## xpb-1, XPB (Xeroderma Pigmentosum complementation group B) related in Caenorhabditis elegans

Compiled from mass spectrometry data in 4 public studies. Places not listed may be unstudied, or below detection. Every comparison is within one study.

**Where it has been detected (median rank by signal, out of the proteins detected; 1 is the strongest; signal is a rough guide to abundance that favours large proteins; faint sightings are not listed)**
* whole animal: no. 2800 of 6000 (1 study)
* young adult: no. 3300 of 5400 (1 study)
* whole organism: no. 3300 of 5300 (1 study)

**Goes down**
* added Sip1 vs no added chaperone — soluble fraction of lysate from non-synchronized hsp-17 deletion Caenorhabditis elegans heated at 37 °C — 1.6× (n=4)